# PACS2 Phosphofurin acidic cluster sorting protein 2 in Sus scrofa

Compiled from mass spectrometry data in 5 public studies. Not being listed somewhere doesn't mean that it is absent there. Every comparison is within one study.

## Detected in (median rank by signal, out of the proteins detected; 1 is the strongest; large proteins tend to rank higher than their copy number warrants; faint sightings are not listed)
• cerebral cortex | no. 1700 of 4600 (1 study)
• caudate nucleus | no. 2400 of 5100 (1 study)
• pancreas | no. 3600 of 6900 (1 study)
• pituitary gland | no. 3500 of 6400 (1 study)
• lung | no. 3700 of 6100 (1 study)
• pancreatic ductal organoids | no. 5700 of 8300 (1 study)